== Primary metabolites in inflorescences of wild-type Arabidopsis thaliana Col-0 ==

Inflorescences were collected from Columbia (Col-0) Arabidopsis thaliana plants grown hydroponically under long days at 21 °C and harvested four and a half weeks after sowing. Frozen tissue was extracted in methanol, chloroform and water and profiled by gas chromatography time-of-flight mass spectrometry, a method suited to sugars, organic acids, amino acids and other small polar metabolites.

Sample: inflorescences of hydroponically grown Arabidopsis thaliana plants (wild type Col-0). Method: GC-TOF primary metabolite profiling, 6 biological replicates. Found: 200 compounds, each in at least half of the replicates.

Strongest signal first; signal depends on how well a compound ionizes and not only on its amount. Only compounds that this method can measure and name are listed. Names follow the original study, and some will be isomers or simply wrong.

1. Ethanolamine
2. Glutamine
3. Citric acid
4. Fumaric acid
5. Fructose
6. Galactinol
7. myo-Inositol
8. Glucose
9. Malic acid
10. Aspartic acid
11. Pyroglutamic acid
12. Glycerol
13. Leucine
14. Serine
15. Alanine
16. 4-Aminobutyric acid
17. Valine
18. Glycerol 3-galactoside
19. Phosphate
20. Isoleucine
21. Asparagine
22. Tyrosine
23. Proline
24. Succinic acid
25. Adenosine
26. Ribose
27. Putrescine
28. Gluconic acid
29. Phenylalanine
30. Phytol
31. Dehydroascorbic acid
32. Glyceric acid
33. Tyramine
34. Threonine
35. beta-Sitosterol
36. Threonic acid
37. Xylose
38. Shikimic acid
39. Tryptophan
40. Glutamic acid
41. Sucrose
42. Methionine
43. Glycine
44. Uridine
45. Palmitic acid
46. 2-Pyrrolidinone
47. Lysine
48. Adenine
49. Homoglutamine
50. Methionine sulfoxide
51. Galactonic acid
52. Guanosine
53. Ornithine
54. MG 18:1
55. Pentose
56. Glucose 1-phosphate
57. Guanine
58. 6-Deoxyglucose
59. Maltose
60. 1-Methylgalactose
61. Linolenic acid
62. Nicotinic acid
63. Trehalose
64. Nicotianamine
65. Isocitric acid
66. Citrulline
67. Spermidine
68. Lauric acid
69. Gentiobiose
70. Lactobionic acid
71. Sinapic acid
72. Gluconic acid lactone
73. Fucose
74. Xylonic acid
75. Pentitol
76. Allantoic acid
77. 2,5-Dihydroxypyrazine
78. beta-Alanine
79. Methyl galactoside
80. Pseudouridine
81. MG 18:0
82. Uracil
83. Glucoheptulose
84. Glucuronic acid
85. Erythritol
86. Isothreonic acid
87. Isoribose
88. Xylulose
89. Butylamine
90. Aconitic acid
91. Linoleic acid
92. Maleic acid
93. Glycerol 3-phosphate
94. Mannosylglycerate
95. Isoleucyl-isoleucine
96. Lyxitol
97. MG 16:0
98. Ascorbic acid
99. Malonic acid
100. Cadaverine
101. 3-Cyanoalanine
102. 4-Hydroxybenzoic acid
103. Arabitol
104. Picolinic acid
105. Pelargonic acid
106. N-Methylethanolamine
107. Erythronic acid lactone
108. 2-Hydroxyglutaric acid
109. Sorbitol
110. 1,3-Diaminopropane
111. Propylene glycol
112. 4-Hydroxybutyric acid
113. Galacturonic acid
114. Gly-Pro
115. Pyrophosphate
116. 3-Aminopiperidine-2,6-dione
117. Mucic acid
118. Aminomalonic acid
119. N-Acetylgalactosamine
120. Erythronic acid
121. 2-Aminoadipic acid
122. 2-Oxoglutaric acid
123. Urea
124. alpha-Tocopherol
125. Xylonolactone
126. Gamma-tocopherol
127. Glucaric acid
128. Cholesterol
129. Levoglucosan
130. Lactose
131. Thymidine
132. Ribonic acid
133. 3-Hydroxypropionic acid
134. Lignoceric acid
135. Tetracosane
136. Glycolic acid
137. Lactitol
138. Spermine
139. Dihydroxyacetone
140. Citramalic acid
141. Inositol 4-phosphate
142. Lactic acid
143. Adipic acid
144. Phenylethylamine
145. Heptadecanoic acid
146. Pipecolic acid
147. Glycyl-Tyrosine
148. cis-Sinapic acid
149. Nicotinamide
150. 3,4-Dihydroxybenzoic acid
151. Naringenin 7-glucoside
152. Cytidine
153. 2-Oxoadipic acid
154. Tyrosol
155. Ribose 5-phosphate
156. Hydroquinone
157. Myristic acid
158. Agmatine
159. Ribitol
160. Hypoxanthine
161. Dihydroxymalonic acid
162. Oleic acid
163. Hypotaurine
164. UDP-N-acetylglucosamine
165. Tagatose
166. Homocystine
167. 1,2,4-Benzenetriol
168. 3-Hydroxy-3-methylglutaric acid
169. Homoserine
170. 2,3-Dihydroxybutanoic acid
171. Glycerol 2-phosphate
172. Biuret
173. O-Acetylserine
174. Hexacosanoic acid
175. Scopoletin
176. Erythrose
177. Raffinose
178. Glucose 6-phosphate
179. 2-Hydroxyvaleric acid
180. 2,3-Dihydroxypyridine
181. Salicylic acid
182. 5'-Methylthioadenosine
183. Phosphoethanolamine
184. Palmitoleic acid
185. Isomaltose
186. 4-Aminobenzoic acid
187. Azelaic acid
188. 2-Ketoisocaproic acid
189. Coniferin
190. Fructose 6-phosphate
191. Ferulic acid
192. Linoleic acid methyl ester
193. Triacontanol
194. Melibiose
195. Stigmasterol
196. Uric acid
197. Glutaric acid
198. 3-Aminoisobutyric acid
199. Methylmaleic acid
200. Galactose 6-phosphate

Besides organic acids and sugars, the top includes many amino acids (glutamine, aspartate, leucine, serine, alanine, valine, asparagine), as expected for a flowering sink that imports nitrogen. GC-TOF intensities are peak heights of selected ions after derivatization, so ranks between different compounds are only a rough guide to their relative amounts.